== Rho GTPase activating protein 12 (ARHGAP12) in Chlorocebus sabaeus [A0A0D9RGS7] ==

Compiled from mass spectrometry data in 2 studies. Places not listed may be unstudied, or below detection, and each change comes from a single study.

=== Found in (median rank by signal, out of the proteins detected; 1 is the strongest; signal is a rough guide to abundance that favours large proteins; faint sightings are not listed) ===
Vero E6 cells (Chlorocebus sabaeus with Severe acute respiratory syndrome coronavirus 2)  #2800 of 4300 (1 study)
Vero E6 cells  #2800 of 4000 (1 study)
COS-7 cells  #4800 of 7900 (1 study)